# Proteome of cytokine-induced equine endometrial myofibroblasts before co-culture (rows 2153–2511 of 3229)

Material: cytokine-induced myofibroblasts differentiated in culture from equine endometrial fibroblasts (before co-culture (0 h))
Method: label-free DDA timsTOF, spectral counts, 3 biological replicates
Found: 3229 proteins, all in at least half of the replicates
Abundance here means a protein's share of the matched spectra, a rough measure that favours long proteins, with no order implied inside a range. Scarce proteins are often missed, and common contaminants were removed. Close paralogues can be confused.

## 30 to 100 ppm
BAAT/Acyl-CoA thioester hydrolase C-terminal domain-containing protein (A0A3Q2HLK6)
Chromatin target of PRMT1 protein C-terminal domain-containing protein (A0A3Q2HRK1)
IK cytokine (A0A3Q2HWZ9)
Amyloid beta precursor like protein 2 (A0A3Q2KK28)
glutathione transferase (A0A5F5PNV1)
Parathymosin (A0A5F5PXG7)
ATP synthase-coupling factor 6, mitochondrial (A0A9L0R3Z9)
Peptidyl-prolyl cis-trans isomerase (A0A9L0RSE2)
NADP-dependent oxidoreductase domain-containing protein (A0A9L0S4D7)
Importin subunit alpha (A0A9L0SAD3)
RNMT-activating mini protein (A0A9L0SG57)
Small ribosomal subunit protein uS14 (A0A9L0T8X5)
Adiposis associated Mth938 domain containing (AAMDC) [A0A9L0SVG1]
Abraxas 2, BRISC complex subunit (ABRAXAS2) [A0A9L0TUY1]
Acyl-CoA thioesterase 13 (ACOT13) [A0A3Q2HGG3]
Acyl-CoA thioesterase 6 (ACOT6) [A0A3Q2I7M3]
Actin beta like 2 (ACTBL2) [F7AHF3]
Actin related protein 1B (ACTR1B) [A0A3Q2GZP6]
Acireductone dioxygenase (ADI1) [F7AWR4]
AFG3 like matrix AAA peptidase subunit 2 (AFG3L2) [A0A3Q2GTN7]
Axin interactor, dorsalization associated (AIDA) [A0A9L0R069]
AMP deaminase (AMPD2) [A0A3Q2H5A0]
AP complex subunit sigma (AP2S1) [A0A9L0RHK6]
Adaptor related protein complex 3 subunit sigma 1 (AP3S1) [A0A3Q2GVS5]
Apolipoprotein A-I (APOA1) [A0A9L0RR06]
ADP-ribosylation factor GTPase-activating protein 2 (ARFGAP2) [A0A3Q2H6B2]
Rho GTPase activating protein 17 (ARHGAP17) [A0A3Q2GUG1]
Arpin (ARPIN) [A0A9L0T9F4]
Calcium-transporting ATPase (ATP2C1) [A0A3Q2H6Q7]
ATPase inhibitor, mitochondrial (ATP5IF1) [F6ZXT0]
ATPase H+ transporting accessory protein 1 (ATP6AP1) [F7DG10]
Beta 3-glucosyltransferase (B3GLCT) [A0A3Q2HMY7]
BRISC and BRCA1-A complex member 2 (BABAM2) [A0A5F5Q022]
BCL2 associated agonist of cell death (BAD) [A0A9L0RB69]
BRCA2 and CDKN1A-interacting protein (BCCIP) [F6QQH1]
2-oxoisovalerate dehydrogenase subunit alpha (BCKDHA) [A0A9L0RZ64]
Biphenyl hydrolase like (BPHL) [A0A9L0RGI3]
Chromosome 11 open reading frame 98 (C11orf98) [A0A3Q2HLP0]
Chromosome 25 C9orf78 homolog (C25H9orf78) [A0A5F5PFL0]
Calcium binding protein 39 like (CAB39L) [A0A9L0TE94]
Cell adhesion molecule 1 (CADM1) [A0A5F5PGJ5]
Caspase-6 (CASP6) [A0A9L0R967]
Caspase 7 (CASP7) [A0A9L0RNV4]
Coiled-coil domain-containing protein 80 (CCDC80) [A0A9L0R697]
Coiled-coil domain-containing protein 93 (CCDC93) [A0A3Q2HK02]
CD151 molecule (CD151) [F6RLK0]
Tetraspanin (CD9) [A0A9L0RFC6]
Cyclin dependent kinase 6 (CDK6) [F6XCT7]
Cyclin dependent kinase 9 (CDK9) [A0A3Q2HNR9]
DNA helicase (CHD4) [F7B896]
Charged multivesicular body protein 3 (CHMP3) [F7DFE3]
Cold-inducible RNA-binding protein (CIRBP) [A0A3Q2HDW9]
Methylosome subunit pICln (CLNS1A) [A0A5F5PH75]
CLPTM1 regulator of GABA type A receptor forward trafficking (CLPTM1) [A0A3Q2H2R3]
Caseinolytic mitochondrial matrix peptidase chaperone subunit X (CLPX) [A0A9L0STQ5]
Canopy FGF signaling regulator 4 (CNPY4) [A0A9L0RWT0]
Conserved oligomeric Golgi complex subunit 3 (COG3) [A0A9L0R0D6]
Conserved oligomeric Golgi complex subunit 5 (COG5) [A0A9L0TNN1]
Collagen type IV alpha 1 chain (COL4A1) [A0A5F5PXE2]
COMM domain-containing protein 1 (COMMD1) [A0A9L0SGG8]
COMM domain containing 8 (COMMD8) [A0A9L0SKR2]
COP9 signalosome subunit 7B (COPS7B) [A0A3Q2HW15]
Cytochrome c oxidase subunit 7A2, mitochondrial (COX7A2) [A0A9L0RJM5]
Cytochrome c oxidase subunit 7A2 like (COX7A2L) [F7CBF8]
cAMP responsive element binding protein 1 (CREB1) [A0A5F5PIY8]
Colony stimulating factor 1 (CSF1) [A0A5F5PIK6]
Spliceosome-associated protein CWC15 homolog (CWC15) [F7BCN7]
Cytochrome P450 family 27 subfamily A member 1 (CYP27A1) [A0A3Q2GZA7]
Dolichyl-diphosphooligosaccharide--protein glycosyltransferase subunit DAD1 (DAD1) [F7CYW3]
Death associated protein kinase 3 (DAPK3) [A0A3Q2H206]
DDB1 and CUL4 associated factor 8 (DCAF8) [A0A9L0SVB6]
dCMP deaminase (DCTD) [A0A9L0R4B8]
Dynactin subunit 5 (DCTN5) [A0A5F5PUS6]
Dynactin subunit 6 (DCTN6) [A0A9L0QZC5]
Regulatory solute carrier protein family 1 member 1 (DDI2) [A0A3Q2LB51]
RNA helicase (DDX39A) [A0A3Q2HBP7]
RNA helicase (DDX46) [A0A5F5PLF3]
deoxyribose-phosphate aldolase (DERA) [A0A3Q2IDE8]
DNA fragmentation factor subunit alpha (DFFA) [A0A9L0S5N8]
7-dehydrocholesterol reductase (DHCR7) [F6TQP5]
DIS3 homolog, exosome endoribonuclease and 3'-5' exoribonuclease (DIS3) [A0A9L0QZS2]
V-type proton ATPase subunit a (DNAH10) [A0A9L0S8M7]
Dihydropyrimidinase like 4 (DPYSL4) [F6RVP2]
Dual specificity protein phosphatase (DUSP3) [A0A5F5PYY3]
Translation initiation factor eIF2B subunit alpha (EIF2B1) [F6R6B2]
Translation initiation factor eIF2B subunit gamma (EIF2B3) [A0A3Q2HDH8]
Translation initiation factor eIF2B subunit delta (EIF2B4) [A0A9L0SF13]
Translation initiation factor eIF2B subunit epsilon (EIF2B5) [F6ZEW5]
Elongator complex protein 1 (ELP1) [A0A9L0RD68]
EMAP like 4 (EML4) [A0A3Q2I1I5]
Alpha-endosulfine (ENSA) [A0A9L0RIQ2]
EPM2A interacting protein 1 (EPM2AIP1) [F6SX94]
Erbb2 interacting protein (ERBIN) [A0A3Q2H503]
Exocyst complex component 3 (EXOC3) [A0A3Q2H8W5]
Exocyst complex component Sec8 (EXOC4) [A0A9L0RH22]
Exosome component 4 (EXOSC4) [F6ZU96]
Prothrombin (F2) [F7BFJ1]
Oxaloacetate decarboxylase, mitochondrial (FAHD1) [F7A6M5]
Family with sequence similarity 107 member B (FAM107B) [A0A3Q2H3U4]
Family with sequence similarity 50 member A (FAM50A) [A0A3Q2HLB3]
FERM, ARHGEF and pleckstrin domain-containing protein 1 (FARP1) [A0A9L0TP21]
FAT atypical cadherin 1 (FAT1) [A0A9L0TSD1]
Squalene synthase (FDFT1) [A0A5F5PF49]
Multifunctional fusion protein (FGF1) [A0A9L0TQU2]
peptidylprolyl isomerase (FKBP8) [A0A5F5PPX7]
Alpha-L-fucosidase (FUCA2) [A0A3Q2HLY3]
L-fucose mutarotase (FUOM) [A0A5F5PJV6]
FYVE and coiled-coil domain autophagy adaptor 1 (FYCO1) [A0A5K1UYJ8]
GABA type A receptor associated protein like 2 (GABARAPL2) [A0A9L0S8G4]
Polypeptide N-acetylgalactosaminyltransferase (GALNT7) [A0A3Q2GWR2]
Golgi brefeldin A resistant guanine nucleotide exchange factor 1 (GBF1) [F6YYD2]
Glycine cleavage system H protein (GCSH) [A0A9L0SCE6]
Sulfhydryl oxidase (GFER) [A0A3Q2GZW8]
GID complex subunit 8 homolog (GID8) [F6U320]
Glutaredoxin-1 (GLRX) [A0A5F5PPQ9]
Glycosyltransferase 8 domain-containing protein 1 (GLT8D1) [A0A9L0T104]
Glia maturation factor (GMFB) [F7BW76]
G protein subunit beta 4 (GNB4) [A0A9L0R977]
Guanine nucleotide-binding protein-like 1 (GNL1) [A0A9L0RQ90]
Glucosamine-6-phosphate isomerase (GNPDA2) [A0A3Q2HTN4]
Golgi transport 1B (GOLT1B) [A0A9L0S281]
RAB6-interacting golgin (GORAB) [A0A9L0THA0]
Glycerol-3-phosphate dehydrogenase (GPD2) [A0A3Q2HED1]
Gremlin (GREM1) [A0A9L0S4T5]
GRIP1 associated protein 1 (GRIPAP1) [A0A3Q2HX57]
glutathione transferase (GSTA4) [A0A3Q2GXS6]
GTP-binding protein 1 (GTPBP1) [A0A9L0SSG7]
H1.4 linker histone, cluster member (H1-4) [A0A3Q2GXE1]
Histone H2B (H2BC18) [A0A9L0R633]
2-hydroxyacyl-CoA lyase (HACL1) [A0A3Q2KZ54]
Hydroxyacylglutathione hydrolase, mitochondrial (HAGH) [F7A965]
Guanosine-3',5'-bis(diphosphate) 3'-pyrophosphohydrolase MESH1 (HDDC3) [A0A9L0S1H4]
3-hydroxyisobutyryl-CoA hydrolase (HIBCH) [A0A3Q2H0V8]
Protein Hikeshi (HIKESHI) [F6T775]
Hydroxymethylglutaryl-CoA lyase, mitochondrial (HMGCL) [F6Q4C8]
Heteroous nuclear ribonucleoprotein M (HNRNPM) [A0A9L0R5P0]
Estradiol 17-beta-dehydrogenase 11 (HSD17B11) [A0A9L0S093]
ILK associated serine/threonine phosphatase (ILKAP) [A0A5F5PPY9]
Protein IMPACT (IMPACT) [F7CJV0]
IQ motif containing GTPase activating protein 1 (IQGAP1) [A0A3Q2I982]
Iron-sulfur cluster assembly enzyme (ISCU) [A0A3Q2HDM9]
Isochorismatase domain containing 2 (ISOC2) [F6TAP4]
Inter-alpha-trypsin inhibitor heavy chain 2 (ITIH2) [A0A5F5PM55]
Isovaleryl-CoA dehydrogenase, mitochondrial (IVD) [A0A5F5PP93]
Influenza virus NS1A binding protein (IVNS1ABP) [A0A3Q2HBF2]
Interacts with SUPT6H, CTD assembly factor 1 (IWS1) [A0A3Q2KM84]
Kinesin-like protein (KIF2A) [A0A3Q2LQI4]
Kinesin-like protein (KIF5C) [A0A3Q2GU15]
Ragulator complex protein LAMTOR4 (LAMTOR4) [A0A9L0RNI1]
La ribonucleoprotein 1, translational regulator (LARP1) [A0A3Q2GU68]
La ribonucleoprotein 4 (LARP4) [F6S274]
Legumain (LGMN) [A0A5F5PT09]
Mitotic spindle organizing protein 2B (LOC100049859) [A0A9L0TSP8]
Ig-like domain-containing protein (LOC100059994) [A0A3Q2HTG9]
Adenylyl cyclase-associated protein (LOC102149234) [A0A3Q2H9I9]
Cytochrome b-c1 complex subunit 8 (LOC111767815) [A0A9L0R5M5]
protein-lysine 6-oxidase (LOXL4) [F7ADD3]
LRRN4 C-terminal like (LRRN4CL) [A0A9L0THZ9]
LSM12 homolog (LSM12) [F6YE35]
U6 snRNA-associated Sm-like protein LSm3 (LSM3) [A0A9L0T2N6]
Terpene cyclase/mutase family member (LSS) [A0A3Q2H6G1]
LUC7 like (LUC7L) [F6T2F7]
Leucine zipper transcription factor-like protein 1 (LZTFL1) [A0A3Q2H887]
MAGE family member D2 (MAGED2) [A0A5F5PHV6]
Magnesium transporter protein 1 (MAGT1) [A0A9L0RPB3]
non-specific serine/threonine protein kinase (MAP4K4) [A0A3Q2HCX5]
MAPK regulated corepressor interacting protein 1 (MCRIP1) [A0A3Q2HR19]
Enoyl-[acyl-carrier-protein] reductase, mitochondrial (MECR) [A0A3Q2L0Z7]
Microfibril associated protein 2 (MFAP2) [A0A9L0RUF2]
Multiple inositol polyphosphate phosphatase 1 (MINPP1) [A0A3Q2I7G4]
Malectin (MLEC) [A0A9L0RTT2]
MOB kinase activator 2 (MOB2) [A0A9L0SL52]
Motile sperm domain containing 2 (MOSPD2) [A0A3Q2HQS0]
Double-strand break repair protein (MRE11) [A0A9L0RYG0]
Large ribosomal subunit protein uL11m (MRPL11) [F7AQF6]
Large ribosomal subunit protein mL40 (MRPL40) [A0A9L0TIR7]
Small ribosomal subunit protein mS26 (MRPS26) [A0A9L0SH62]
Small ribosomal subunit protein mS31 (MRPS31) [F6YXL8]
Ribosome assembly factor mrt4 (MRTO4) [A0A9L0RMW5]
Musashi RNA binding protein 2 (MSI2) [A0A3Q2GYB0]
C-4 methylsterol oxidase-like protein (MSMO1) [F6Q532]
Peptide-methionine (R)-S-oxide reductase (MSRB3) [A0A5F5PJP2]
Mtr4 exosome RNA helicase (MTREX) [A0A3Q2H3X8]
Matrix remodeling associated 7 (MXRA7) [A0A9L0T5L5]
NDUFA4 mitochondrial complex associated (NDUFA4) [F6ZIP2]
NADH dehydrogenase [ubiquinone] 1 alpha subcomplex subunit 7 (NDUFA7) [F7DSQ7]
NADH dehydrogenase [ubiquinone] 1 beta subcomplex subunit 5, mitochondrial (NDUFB5) [F7CB31]
NADH dehydrogenase [ubiquinone] iron-sulfur protein 2, mitochondrial (NDUFS2) [A0A3Q2I395]
NADH dehydrogenase [ubiquinone] iron-sulfur protein 7, mitochondrial (NDUFS7) [F7D489]
NECAP endocytosis associated 2 (NECAP2) [F6QUV8]
Neurolysin, mitochondrial (NLN) [A0A9L0R0U5]
Nucleoside diphosphate kinase (NME3) [A0A3Q2HCQ4]
Cytosolic purine 5'-nucleotidase (NT5C2) [A0A3Q2GVX1]
Negative regulator of ubiquitin like proteins 1 (NUB1) [A0A9L0T2S1]
Cytosolic Fe-S cluster assembly factor NUBP1 (NUBP1) [A0A5F5PMY0]
NudC domain-containing protein 1 (NUDCD1) [A0A3Q2H220]
NudC domain containing 3 (NUDCD3) [A0A3Q2H1C8]
diphosphoinositol-polyphosphate diphosphatase (NUDT4) [F7A2L7]
Nucleoporin 133 (NUP133) [A0A3Q2GY89]
Nucleoporin 50 (NUP50) [A0A5F5PZ53]
Nucleoporin 58 (NUP58) [A0A3Q2GTK4]
5-oxoprolinase, ATP-hydrolysing (OPLAH) [A0A9L0RMX3]
Metallothionein-1B (P02801)
RNA polymerase II-associated factor 1 homolog (PAF1) [A0A3Q2I4M3]
Paralemmin-1 (PALM) [A0A5F5PHT3]
Protein associated with LIN7 2, MAGUK p55 family member (PALS2) [A0A3Q2IB81]
Poly [ADP-ribose] polymerase (PARP4) [F6YW65]
Protocadherin 7 (PCDH7) [A0A9L0RHI1]
choline-phosphate cytidylyltransferase (PCYT1A) [A0A9L0RP33]
Peroxisomal membrane protein PEX14 (PEX14) [A0A9L0R688]
Prefoldin subunit 4 (PFDN4) [A0A3Q2HFH1]
ATP-dependent 6-phosphofructokinase, muscle type (PFKM) [Q867C9]
Phosphorylated adapter RNA export protein (PHAX) [A0A9L0RGU9]
Phosphatidylinositol-4,5-bisphosphate 4-phosphatase (PIP4P1) [A0A9L0RJW9]
PITH domain containing 1 (PITHD1) [F6SZD6]
Myelin proteolipid protein (PLP1) [A0A3Q2HZI0]
Phospholipid phosphatase 3 (PLPP3) [F7B3Z1]
DNA polymerase (POLB) [A0A3Q2H743]
RNA polymerase II, I and III subunit E (POLR2E) [A0A9L0TR18]
DNA-directed RNA polymerases I, II, and III subunit RPABC3 (POLR2H) [F7AS10]
Serine/threonine-protein phosphatase (PPP1CC) [A0A9L0S9S2]
Serine/threonine-protein phosphatase 2A 56 kDa regulatory subunit (PPP2R5C) [A0A3Q2H2S9]
PRA1 family protein (PRAF2) [F7DXZ1]
Cyclic nucleotide-binding domain-containing protein (PRKG1) [A0A3Q2I1N9]
U4/U6 small nuclear ribonucleoprotein Prp3 (PRPF3) [A0A3Q2I021]
vitamin-K-epoxide reductase (warfarin-sensitive) (PRSS53) [F6WIB0]
Proteasome subunit beta (PSMB8) [F6Z8V2]
Proteasome 26S subunit, non-ATPase 10 (PSMD10) [A0A5F5PKA0]
26S proteasome non-ATPase regulatory subunit 13 (PSMD13) [A0A5F5PHN9]
Serine/threonine-protein phosphatase 2A activator (PTPA) [A0A5F5PWU1]
Protein tyrosine phosphatase non-receptor type 23 (PTPN23) [A0A9L0R1R9]
PYD and CARD domain containing (PYCARD) [A0A9L0TP02]
Queuosine 5'-phosphate N-glycosylase/hydrolase (QNG1) [A0A9L0SPK5]
Queuine tRNA-ribosyltransferase catalytic subunit 1 (QTRT1) [A0A9L0T223]
RAB12, member RAS onco family (RAB12) [F7DIV5]
Ras-related protein Rab (RAB32) [A0A9L0S294]
RAB5A, member RAS onco family (RAB5A) [A0A9L0RZZ5]
Ras-related protein Rab-8A (RAB8A) [A0A9L0T1Y0]
RAB9A, member RAS onco family (RAB9A) [F6QIK1]
RAB GTPase activating protein 1 (RABGAP1) [A0A3Q2HJY6]
RAD50 double strand break repair protein (RAD50) [A0A9L0RDE8]
Ras-related protein Ral-B (RALB) [A0A9L0R485]
small monomeric GTPase (RAP1A) [A0A9L0SSB9]
Histone-binding protein RBBP7 (RBBP7) [A0A9L0STX2]
RNA binding motif protein 12 (RBM12) [F6WKN7]
Splicing factor 45 (RBM17) [F6WU24]
Pre-mRNA-splicing factor RBM22 (RBM22) [A0A5F5PYK3]
Recombination signal binding protein for immunoglobulin kappa J region (RBPJ) [A0A3Q2I598]
Protein RER1 (RER1) [F6R9T9]
riboflavin kinase (RFK) [A0A9L0SPN9]
Ras homolog, mTORC1 binding (RHEB) [A0A9L0SCU2]
Chromosome 17 open reading frame 49 (RNASEK) [A0A5F5Q1B8]
Ribonuclease L (RNASEL) [A0A9L0RM21]
RING-type E3 ubiquitin transferase (RNF13) [A0A3Q2GY50]
Ring finger protein 149 (RNF149) [A0A3Q2I7Z9]
ribose-5-phosphate isomerase (RPIA) [A0A3Q2GV88]
Large ribosomal subunit protein eL28 (RPL28) [A0A9L0RPN6]
Small ribosomal subunit protein uS12 (RPS23) [A0A9L0TKK5]
Ribosomal L1 domain containing 1 (RSL1D1) [A0A3Q2GTI1]
Small COPII coat GTPase SAR1B (SAR1B) [F6QPV3]
Secretory carrier-associated membrane protein (SCAMP2) [A0A9L0RBN2]
Selenocysteine lyase (SCLY) [A0A3Q2H2X8]
Stromal cell derived factor 2 like 1 (SDF2L1) [A0A9L0SGQ5]
Signal peptidase complex catalytic subunit SEC11 (SEC11A) [A0A3Q2I1Y9]
Signal peptidase complex catalytic subunit SEC11 (SEC11C) [A0A3Q2KVD1]
Protein transport protein Sec61 subunit alpha isoform 1 (SEC61A1) [F6ZZ67]
SEH1 like nucleoporin (SEH1L) [A0A5F5PYH5]
Serpin family B member 12 (SERPINB12) [F7D7I2]
Splicing factor 3a subunit 2 (SF3A2) [A0A3Q2H3Z3]
sphinganine-1-phosphate aldolase (SGPL1) [A0A3Q2HKU8]
SH3 and PX domains 2A (SH3PXD2A) [A0A3Q2I2N9]
Solute carrier family 12 member 4 (SLC12A4) [A0A5F5PXV8]
Solute carrier family 12 member 9 (SLC12A9) [F7CII4]
Mitochondrial 2-oxoglutarate/malate carrier protein (SLC25A11) [A0A9L0RV89]
Solute carrier family 35 member F6 (SLC35F6) [A0A3Q2IB84]
Zinc transporter SLC39A7 (SLC39A7) [F6SL61]
Anion exchange protein 2 (SLC4A2) [Q6SJP2]
Solute carrier family 7 member 1 (SLC7A1) [F6TT99]
SRA stem-loop interacting RNA binding protein (SLIRP) [A0A9L0S2P2]
Sarcolemma associated protein (SLMAP) [A0A3Q2GUV4]
Mothers against decapentaplegic homolog (SMAD3) [A0A3Q2HWG4]
SWI/SNF related, matrix associated, actin dependent regulator of chromatin, subfamily a, member 5 (SMARCA5) [F7AE75]
SWI/SNF related, matrix associated, actin dependent regulator of chromatin, subfamily d, member 2 (SMARCD2) [A0A3Q2H930]
Sphingomyelin phosphodiesterase 1 (SMPD1) [F6PH25]
WD40 repeat-containing protein SMU1 (SMU1) [A0A3Q2L5C8]
Small nuclear ribonucleoprotein-associated protein (SNRPB) [A0A3Q2GZ39]
Small nuclear ribonucleoprotein G (SNRPG) [A0A5F5PQU0]
Sorting nexin 27 (SNX27) [A0A3Q2HLB7]
Sorting nexin 8 (SNX8) [A0A3Q2HL85]
Sorbin and SH3 domain containing 2 (SORBS2) [A0A3Q2GUS8]
Spermatosis associated serine rich 2 (SPATS2) [A0A9L0TVI7]
Signal peptidase complex subunit 3 (SPCS3) [F7DUZ6]
Signal peptide peptidase like 2A (SPPL2A) [A0A3Q2GU99]
Sepiapterin reductase (SPR) [F7BPB8]
Signal recognition particle 14 kDa protein (SRP14) [A0A5F5PW65]
Signal recognition particle subunit SRP72 (SRP72) [A0A5F5Q168]
Serine and arginine repetitive matrix 1 (SRRM1) [A0A3Q2H2E6]
Serine and arginine rich splicing factor 5 (SRSF5) [A0A3Q2LA32]
RNA polymerase II subunit A C-terminal domain phosphatase SSU72 (SSU72) [A0A3Q2HKJ5]
U6 snRNA-associated Sm-like protein LSm1 (STAR) [A0A9L0S7C0]
Serine/threonine kinase 38 (STK38) [A0A9L0SRE2]
Receptor for retinol uptake STRA6 (STRA6) [A0A3Q2HYM4]
Syntaxin-6 (STX6) [A0A3Q2HF48]
Transcription elongation factor SPT5 (SUPT5H) [A0A3Q2HQ12]
Synaptogyrin (SYNGR2) [F6WKC9]
TBC1 domain family member 15 (TBC1D15) [A0A3Q2IDS4]
Telomeric repeat binding factor 2 (TERF2) [F6RQ75]
Transforming growth factor beta-1 proprotein (TGFB1) [O19011]
Trans-golgi network protein 2 (TGOLN2) [A0A3Q2KP35]
TIA1 cytotoxic granule associated RNA binding protein like 1 (TIAL1) [A0A3Q2IKE2]
Tigger transposable element derived 5 (TIGD5) [A0A9L0TCD0]
Mitochondrial import inner membrane translocase subunit TIM50 (TIMM50) [F6W8S4]
Mitochondrial import inner membrane translocase subunit (TIMM9) [F6Y4H1]
Tubulointerstitial nephritis antigen like 1 (TINAGL1) [A0A5F5Q2J5]
TIP41-like protein (TIPRL) [F6YE97]
Transmembrane 4 L six family member 1 (TM4SF1) [A0A3Q2HG69]
Transmembrane BAX inhibitor motif containing 1 (TMBIM1) [F6TF18]
Transmembrane p24 trafficking protein 4 (TMED4) [F6YWV8]
Transmembrane emp24 domain-containing protein 5 (TMED5) [F6XCR3]
Cell cycle control protein 50A (TMEM30A) [A0A3Q2GZD1]
TNF alpha induced protein 8 like 3 (TNFAIP8L3) [F6QWM5]
Transportin 3 (TNPO3) [A0A3Q2H0X3]
DNA topoisomerase I (TOP1) [A0A3Q2LJ69]
Trafficking protein particle complex subunit (TRAPPC4) [A0A5F5PGX3]
Tripartite motif containing 28 (TRIM28) [A0A3Q2I129]
Thyroid hormone receptor interactor 11 (TRIP11) [A0A3Q2ILH6]
E3 ubiquitin-protein ligase (TRIP12) [A0A3Q2GWX3]
Thyroid hormone receptor interactor 6 (TRIP6) [A0A9L0SGS8]
Tetraspanin 14 (TSPAN14) [A0A3Q2H4Y0]
Tetraspanin (TSPAN9) [A0A9L0R7V7]
Sulfurtransferase (TST) [F6ULU1]
Tubulin alpha chain (TUBA1A) [A0A3Q2GY21]
Tubulin gamma chain (TUBG1) [A0A9L0RLU0]
Tumor suppressor candidate 3 (TUSC3) [A0A3Q2HI75]
Ubiquitin conjugating enzyme E2 Q1 (UBE2Q1) [A0A9L0STG6]
Ubiquitin conjugating enzyme E2 R2 (UBE2R2) [A0A3Q2KWR1]
Ubiquitin domain containing 2 (UBTD2) [A0A9L0RB61]
UBX domain protein 1 (UBXN1) [F6S4B7]
uroporphyrinogen-III synthase (UROS) [A0A9L0RRF8]
Ubiquitin carboxyl-terminal hydrolase (USP15) [A0A9L0THV0]
ubiquitinyl hydrolase 1 (USP39) [A0A5F5PK84]
Vesicle associated membrane protein 7 (VAMP7) [A0A3Q2H4N3]
Vesicle-associated membrane protein 8 (VAMP8) [F6YR57]
Vacuole membrane protein 1 (VMP1) [A0A3Q2GZ10]
Vacuolar protein-sorting-associated protein 36 (VPS36) [F7ASY5]
Vacuolar protein sorting 45 homolog (VPS45) [A0A5F5Q1Q5]
vesicle-fusing ATPase (VPS4A) [A0A3Q2HUA3]
von Willebrand factor A domain containing 5A (VWA5A) [A0A3Q2LQ33]
WASH complex subunit 4 (WASHC4) [A0A3Q2IAN7]
Ribosome biogenesis protein WDR12 (WDR12) [A0A9L0S807]
WD repeat domain 13 (WDR13) [A0A9L0RLU7]
Protein YIPF (YIPF4) [A0A3Q2HXF5]
Protein YIPF (YIPF5) [F6PLB3]
NADH dehydrogenase [ubiquinone] 1 alpha subcomplex subunit 13 (YJEFN3) [A0A9L0SXE6]
Zinc finger CCCH domain-containing protein 14 (ZC3H14) [A0A3Q2HRR3]
Zinc finger matrin-type 2 (ZMAT2) [A0A9L0RA85]
Zinc finger protein 207 (ZNF207) [A0A3Q2I030]
Zinc finger protein 428 (ZNF428) [A0A3Q2HNR8]
Zinc finger protein 593 (ZNF593) [F6YD13]